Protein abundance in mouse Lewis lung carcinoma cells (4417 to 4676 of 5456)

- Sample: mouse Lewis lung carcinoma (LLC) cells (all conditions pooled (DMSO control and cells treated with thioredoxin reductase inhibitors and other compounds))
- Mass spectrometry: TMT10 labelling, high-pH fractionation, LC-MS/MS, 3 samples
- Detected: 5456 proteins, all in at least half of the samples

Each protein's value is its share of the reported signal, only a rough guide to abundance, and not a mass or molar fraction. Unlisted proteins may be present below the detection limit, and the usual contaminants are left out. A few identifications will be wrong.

| gene name | description | abundance (ppm) |
| --- | --- | --- |
| Smad3 | Mothers against decapentaplegic homolog 3 | 23 |
| Fbxl20/Fbxl2 | F-box/LRR-repeat protein 20 | 23 |
| Ppp3cb | Serine/threonine-protein phosphatase 2B catalytic subunit beta isoform | 22 |
| Agfg2 | Arf-GAP domain and FG repeat-containing protein 2 | 22 |
| Ndufb11 | NADH dehydrogenase [ubiquinone] 1 beta subcomplex subunit 11, mitochondrial | 22 |
| Pts | 6-pyruvoyl tetrahydrobiopterin synthase | 22 |
| Ing4 | Inhibitor of growth protein 4 | 22 |
| Amdhd2 | N-acetylglucosamine-6-phosphate deacetylase | 22 |
| Rbpms | RNA-binding protein with multiple splicing | 22 |
| Rpp14 | Ribonuclease P protein subunit p14 | 22 |
| Q8C3W1 | Uncharacterized protein C1orf198 homolog | 22 |
| Poglut3 | Protein O-glucosyltransferase 3 | 22 |
| Arrb1 | Beta-arrestin-1 | 22 |
| Slc30a4 | Probable proton-coupled zinc antiporter SLC30A4 | 22 |
| Fut11 | GDP-fucose protein O-fucosyltransferase 4 | 22 |
| Ift25 | Intraflagellar transport protein 25 homolog | 22 |
| Haus4 | HAUS augmin-like complex subunit 4 | 22 |
| Nadk | NAD kinase | 22 |
| Rsrc1 | Serine/Arginine-related protein 53 | 22 |
| Pex16 | Peroxisomal membrane protein PEX16 | 22 |
| Zdhhc13 | Palmitoyltransferase ZDHHC13 | 22 |
| Zbtb21 | Zinc finger and BTB domain containing 21 | 22 |
| Znf148 | Zinc finger protein 148 | 22 |
| Man1a1 | Mannosyl-oligosaccharide 1,2-alpha-mannosidase IA | 22 |
| Rnf25 | E3 ubiquitin-protein ligase RNF25 | 22 |
| Ndrg3 | Protein NDRG3 | 22 |
| Bltp2 | Bridge-like lipid transfer protein family member 2 | 22 |
| Gatb | Glutamyl-tRNA(Gln) amidotransferase subunit B, mitochondrial | 22 |
| Timm8a1 | Mitochondrial import inner membrane translocase subunit Tim8 A | 22 |
| Tango2 | Transport and Golgi organization 2 homolog | 22 |
| Mdp1 | Magnesium-dependent phosphatase 1 | 22 |
| Tspan31 | Tetraspanin-31 | 22 |
| Aff4 | AF4/FMR2 family member 4 | 22 |
| Dctpp1 | dCTP pyrophosphatase 1 | 22 |
| Smg8 | Nonsense-mediated mRNA decay factor SMG8 | 22 |
| Mkln1 | Muskelin | 22 |
| Tmem120a | Transmembrane protein 120A | 22 |
| Nsrp1 | Nuclear speckle splicing regulatory protein 1 | 22 |
| Zdhhc6 | Palmitoyltransferase ZDHHC6 | 22 |
| Uggt2 | UDP-glucose:glycoprotein glucosyltransferase 1 | 22 |
| Cox17 | Cytochrome c oxidase copper chaperone | 22 |
| Mcfd2 | Multiple coagulation factor deficiency protein 2 homolog | 22 |
| Atg2b | Autophagy-related protein 2 homolog B | 22 |
| Unk | RING finger protein unkempt homolog | 22 |
| Tsc22d1 | TSC22 domain family protein 1 | 22 |
| D17h6s53e | Uncharacterized protein C6orf47 homolog | 22 |
| A430005L14Rik | UPF0688 protein C1orf174 homolog | 22 |
| Gemin2 | Gem-associated protein 2 | 22 |
| Tada1 | Transcriptional adapter 1 | 22 |
| Mrpl55 | Large ribosomal subunit protein mL55 | 22 |
| Hebp1 | Heme-binding protein 1 | 21 |
| Bacc1 | BPTF-associated chromatin complex component 1 | 21 |
| Nrm | Nurim | 21 |
| Syf2 | Pre-mRNA-splicing factor SYF2 | 21 |
| Irgm1 | Immunity-related GTPase family M protein 1 | 21 |
| Wdr20 | WD repeat-containing protein 20 | 21 |
| Atp11c | Phospholipid-transporting ATPase 11C | 21 |
| Dtna | Dystrobrevin alpha | 21 |
| Runx2 | Runt-related transcription factor 2 | 21 |
| Pcbp3 | Poly(rC)-binding protein 3 | 21 |
| Npc1 | NPC intracellular cholesterol transporter 1 | 21 |
| Med18 | Mediator of RNA polymerase II transcription subunit 18 | 21 |
| Gosr2 | Golgi SNAP receptor complex member 2 | 21 |
| Siva1 | Apoptosis regulatory protein Siva | 21 |
| Dctn6 | Dynactin subunit 6 | 21 |
| Eya3 | Protein phosphatase EYA3 | 21 |
| Card19 | Caspase recruitment domain-containing protein 19 | 21 |
| Fars2 | Phenylalanine--tRNA ligase, mitochondrial | 21 |
| mt-Nd2 | NADH-ubiquinone oxidoreductase chain 2 | 21 |
| Sirt2 | NAD-dependent protein deacetylase sirtuin-2 | 21 |
| Cdc34 | Ubiquitin-conjugating enzyme E2 R1 | 21 |
| Smcr8 | Guanine nucleotide exchange protein SMCR8 | 21 |
| Dis3l | DIS3-like exonuclease 1 | 21 |
| Fbxo3 | F-box only protein 3 | 21 |
| Bltp3a | Bridge-like lipid transfer protein family member 3A | 21 |
| Pik3r1 | Phosphatidylinositol 3-kinase regulatory subunit alpha | 21 |
| Wdr73 | Integrator complex assembly factor WDR73 | 21 |
| Chmp6 | Charged multivesicular body protein 6 | 21 |
| Stambp | STAM-binding protein | 21 |
| Dhx34 | Probable ATP-dependent RNA helicase DHX34 | 21 |
| Mtmr1 | Phosphatidylinositol-3-phosphate phosphatase MTMR1 | 21 |
| Guf1 | Translation factor Guf1, mitochondrial | 21 |
| Med13 | Mediator of RNA polymerase II transcription subunit 13 | 21 |
| Cxxc1 | CXXC-type zinc finger protein 1 | 21 |
| Kirrel1 | Kin of IRRE-like protein 1 | 21 |
| Ciz1 | CDKN1A interacting zinc finger protein 1 | 21 |
| Prmt6 | Protein arginine N-methyltransferase 6 | 21 |
| Mlf2 | Myeloid leukemia factor 2 | 21 |
| Inpp5k | Inositol polyphosphate 5-phosphatase K | 21 |
| Hmces | Abasic site processing protein HMCES | 21 |
| Nfyb | Nuclear transcription factor Y subunit beta | 21 |
| Vrk2 | Serine/threonine-protein kinase VRK2 | 21 |
| Dync2li1 | Cytoplasmic dynein 2 light intermediate chain 1 | 21 |
| Slc20a2 | Sodium-dependent phosphate transporter 2 | 21 |
| Ppp2r2d | Serine/threonine-protein phosphatase 2A 55 kDa regulatory subunit B delta isoform | 21 |
| Camsap2 | Calmodulin-regulated spectrin-associated protein 2 | 21 |
| Trp53rka | non-specific serine/threonine protein kinase | 21 |
| Cyfip2 | Cytoplasmic FMR1-interacting protein 2 | 21 |
| Rabl3 | Rab-like protein 3 | 21 |
| Mtx3 | Metaxin | 21 |
| Kdm3a | Lysine-specific demethylase 3A | 21 |
| Pla2g15 | Lysosomal phospholipase A and acyltransferase | 21 |
| Cetn2 | Centrin-2 | 21 |
| Ercc5 | DNA excision repair protein ERCC-5 | 21 |
| Rhod | Rho-related GTP-binding protein RhoD | 21 |
| Orc1 | Origin recognition complex subunit 1 | 21 |
| Glipr1 | Glioma pathogenesis-related protein 1 | 21 |
| Galns | N-acetylgalactosamine-6-sulfatase | 21 |
| Araf | Serine/threonine-protein kinase A-Raf | 21 |
| Mrm1 | rRNA methyltransferase 1, mitochondrial | 20 |
| Suds3 | Sin3 histone deacetylase corepressor complex component SDS3 | 20 |
| Mmab | Corrinoid adenosyltransferase MMAB | 20 |
| Eef1akmt2 | EEF1A lysine methyltransferase 2 | 20 |
| Tmem165 | Putative divalent cation/proton antiporter TMEM165 | 20 |
| Itch | E3 ubiquitin-protein ligase Itchy | 20 |
| Exd2 | Exonuclease 3'-5' domain-containing protein 2 | 20 |
| Vma22 | Vacuolar ATPase assembly protein VMA22 | 20 |
| Polr2l | DNA-directed RNA polymerases I, II, and III subunit RPABC5 | 20 |
| Mex3c | RNA-binding E3 ubiquitin-protein ligase MEX3C | 20 |
| Trit1 | tRNA dimethylallyltransferase | 20 |
| Med15 | Mediator of RNA polymerase II transcription subunit 15 | 20 |
| Ranbp10 | Ran-binding protein 10 | 20 |
| Steap2 | Metalloreductase STEAP2 | 20 |
| Pop5 | Ribonuclease P/MRP protein subunit POP5 | 20 |
| Ryr3 | Ryanodine receptor 3 | 20 |
| Elovl5 | Very long chain fatty acid elongase 5 | 20 |
| Tnrc6b | Trinucleotide repeat-containing gene 6B protein | 20 |
| Klhl42 | Kelch-like protein 42 | 20 |
| Cdipt | CDP-diacylglycerol--inositol 3-phosphatidyltransferase | 20 |
| Sdhd | Succinate dehydrogenase [ubiquinone] cytochrome b small subunit, mitochondrial | 20 |
| Mios | GATOR2 complex protein MIOS | 20 |
| Mrps18b | Small ribosomal subunit protein mS40 | 20 |
| Fastkd5 | FAST kinase domain-containing protein 5, mitochondrial | 20 |
| Nfrkb | Nuclear factor related to kappa-B-binding protein | 20 |
| Vcan | Versican core protein | 20 |
| Iqce | IQ domain-containing protein E | 20 |
| Ndufb1 | NADH dehydrogenase [ubiquinone] 1 beta subcomplex subunit 1 | 20 |
| Lman2l | VIP36-like protein | 20 |
| Slc66a3 | Solute carrier family 66 member 3 | 20 |
| Lin54 | Protein lin-54 homolog | 20 |
| Yif1a | Protein YIF1A | 20 |
| Txndc15 | Thioredoxin domain-containing protein 15 | 20 |
| Sp2 | Transcription factor Sp2 | 20 |
| Rad1 | Cell cycle checkpoint protein RAD1 | 20 |
| Taf4 | TATA-box binding protein associated factor 4 | 20 |
| Med29 | Mediator of RNA polymerase II transcription subunit 29 | 20 |
| Syvn1 | E3 ubiquitin-protein ligase synoviolin | 20 |
| Snupn | Snurportin-1 | 20 |
| Nrf1 | Nuclear respiratory factor 1 | 20 |
| Cct6b | T-complex protein 1 subunit zeta-2 | 19 |
| Znf143 | Zinc finger protein 143 | 19 |
| Il1rap | Interleukin-1 receptor accessory protein | 19 |
| Sdc1 | Syndecan-1 | 19 |
| Znf462 | Zinc finger protein 462 | 19 |
| Pycr1 | Pyrroline-5-carboxylate reductase 1, mitochondrial | 19 |
| Lmo7 | LIM domain only 7 | 19 |
| Pip4k2a | Phosphatidylinositol 5-phosphate 4-kinase type-2 alpha | 19 |
| Akt1s1 | Proline-rich AKT1 substrate 1 | 19 |
| Hook2 | Protein Hook homolog 2 | 19 |
| Ctsc | Dipeptidyl peptidase 1 | 19 |
| Dym | Dymeclin | 19 |
| Flrt2 | Leucine-rich repeat transmembrane protein FLRT2 | 19 |
| Thg1l | Probable tRNA(His) guanylyltransferase | 19 |
| Ncor1 | Nuclear receptor corepressor 1 | 19 |
| Actr5 | Actin-related protein 5 | 19 |
| Mtss1 | Protein MTSS 1 | 19 |
| Trps1 | Zinc finger transcription factor Trps1 | 19 |
| Orc5 | Origin recognition complex subunit 5 | 19 |
| Adarb1 | Double-stranded RNA-specific editase 1 | 19 |
| Map1lc3b | Microtubule-associated protein 1 light chain 3 beta | 19 |
| Lonp2 | Lon protease homolog 2, peroxisomal | 19 |
| Cbll1 | E3 ubiquitin-protein ligase Hakai | 19 |
| Nectin2 | Nectin-2 | 19 |
| Arl6ip1 | ADP-ribosylation factor-like protein 6-interacting protein 1 | 19 |
| Rbl1 | Retinoblastoma-like protein 1 | 19 |
| Psmf1 | Proteasome inhibitor PI31 subunit | 19 |
| Rnf181 | E3 ubiquitin-protein ligase RNF181 | 19 |
| Inpp5f | Phosphatidylinositide phosphatase SAC2 | 19 |
| Hgh1 | Protein HGH1 homolog | 19 |
| Lsm1 | U6 snRNA-associated Sm-like protein LSm1 | 19 |
| Mysm1 | Deubiquitinase MYSM1 | 19 |
| Cyb5r4 | Cytochrome b5 reductase 4 | 19 |
| Rab4a | Ras-related protein Rab-4A | 19 |
| Chrac1 | Chromatin accessibility complex protein 1 | 19 |
| Esrra | Steroid hormone receptor ERR1 | 19 |
| Ca13 | Carbonic anhydrase 13 | 19 |
| Gtf3c2 | General transcription factor 3C polypeptide 2 | 19 |
| Fam20b | Glycosaminoglycan xylosylkinase | 19 |
| Specc1l | Cytospin-A | 19 |
| Dnajc5 | DnaJ homolog subfamily C member 5 | 19 |
| Fancd2 | Fanconi anemia group D2 protein homolog | 19 |
| Armh3 | Armadillo-like helical domain-containing protein 3 | 19 |
| Lmbrd2 | G-protein coupled receptor-associated protein LMBRD2 | 19 |
| Nup42 | Nucleoporin NUP42 | 19 |
| Mettl1 | tRNA (guanine-N(7)-)-methyltransferase | 19 |
| Zmym4 | Zinc finger MYM-type protein 4 | 19 |
| Kmt2d | Histone-lysine N-methyltransferase 2D | 19 |
| Pak4 | Serine/threonine-protein kinase PAK 4 | 19 |
| Cinp | Cyclin-dependent kinase 2-interacting protein | 19 |
| Cdk5rap2 | CDK5 regulatory subunit-associated protein 2 | 19 |
| Vps11 | Vacuolar protein sorting-associated protein 11 homolog | 19 |
| Gps2 | G protein pathway suppressor 2 | 19 |
| Pmvk | Phosphomevalonate kinase | 19 |
| Hypk | Huntingtin-interacting protein K | 19 |
| Ier3ip1 | Immediate early response 3-interacting protein 1 | 19 |
| Tmem230 | Transmembrane protein 230 | 19 |
| Dock11 | Dedicator of cytokinesis protein 11 | 19 |
| Esx1 | Extraembryonic, spermatogenesis, homeobox 1 | 19 |
| Ltbp3 | Latent-transforming growth factor beta-binding protein 3 | 19 |
| Tax1bp3 | Tax1-binding protein 3 | 19 |
| Thoc6 | THO complex subunit 6 homolog | 19 |
| Atg5 | Autophagy protein 5 | 18 |
| Stx18 | Syntaxin-18 | 18 |
| Elmod2 | ELMO domain-containing protein 2 | 18 |
| Uvrag | UV radiation resistance-associated protein | 18 |
| Gpr108 | Protein GPR108 | 18 |
| Samd1 | Sterile alpha motif domain-containing protein 1 | 18 |
| Slc29a1 | Equilibrative nucleoside transporter 1 | 18 |
| Metap1d | Methionine aminopeptidase 1D, mitochondrial | 18 |
| Mllt1 | Btk-PH-domain binding protein | 18 |
| Golt1b | Vesicle transport protein GOT1B | 18 |
| Kctd10 | BTB/POZ domain-containing adapter for CUL3-mediated RhoA degradation protein 3 | 18 |
| Gnpda2 | Glucosamine-6-phosphate deaminase 2 | 18 |
| Psmg3 | Proteasome assembly chaperone 3 | 18 |
| Nme7 | Nucleoside diphosphate kinase homolog 7 | 18 |
| Dnajc24 | DnaJ homolog subfamily C member 24 | 18 |
| Vkorc1l1 | Vitamin K epoxide reductase complex subunit 1-like protein 1 | 18 |
| Chek2 | Serine/threonine-protein kinase Chk2 | 18 |
| Arnt | Aryl hydrocarbon receptor nuclear translocator | 18 |
| Tmem168 | Transmembrane protein 168 | 18 |
| Sumf1 | Formylglycine-generating enzyme | 18 |
| Rbm4/Rbm4b | RNA-binding protein 4 | 18 |
| Inip | SOSS complex subunit C | 18 |
| Insr | Insulin receptor | 18 |
| Eef1akmt4/Eef1akmt4-Ece2 | EEF1A lysine methyltransferase 4 | 18 |
| Wdr90 | WD repeat-containing protein 90 | 18 |
| Kyat1 | Kynurenine--oxoglutarate transaminase 1 | 18 |
| Ifrd2 | Interferon-related developmental regulator 2 | 18 |
| Rnf185 | E3 ubiquitin-protein ligase RNF185 | 18 |
| Zzef1 | Zinc finger ZZ-type and EF-hand domain-containing protein 1 | 18 |
| Taok3 | Serine/threonine-protein kinase TAO3 | 18 |
| Obi1 | ORC ubiquitin ligase 1 | 18 |
| Rtn4ip1 | NAD(P)H oxidoreductase RTN4IP1, mitochondrial | 18 |
| Pitpnc1 | Cytoplasmic phosphatidylinositol transfer protein 1 | 18 |
| Alg11 | GDP-Man:Man(3)GlcNAc(2)-PP-Dol alpha-1,2-mannosyltransferase | 18 |
| Arl6ip4 | ADP-ribosylation factor-like protein 6-interacting protein 4 | 18 |
| Marchf5 | E3 ubiquitin-protein ligase MARCHF5 | 18 |
| Arb2a | Cotranscriptional regulator ARB2A | 18 |
| Eif2ak4 | eIF-2-alpha kinase GCN2 | 18 |
| Nde1 | Nuclear distribution protein nudE homolog 1 | 18 |
| Mbnl2 | Muscleblind-like protein 2 | 18 |
| Gtpbp10 | GTP-binding protein 10 | 18 |
| Agrn | Agrin | 18 |
| Psmg4 | Proteasome assembly chaperone 4 | 18 |
| Ugcg | Ceramide glucosyltransferase | 18 |
| Bpgm | Bisphosphoglycerate mutase | 18 |
| Oxsm | 3-oxoacyl-[acyl-carrier-protein] synthase, mitochondrial | 18 |
| Naa40 | N-alpha-acetyltransferase 40 | 18 |
| Gga3 | ADP-ribosylation factor-binding protein GGA3 | 18 |
| Camkk2 | Calcium/calmodulin-dependent protein kinase kinase 2 | 18 |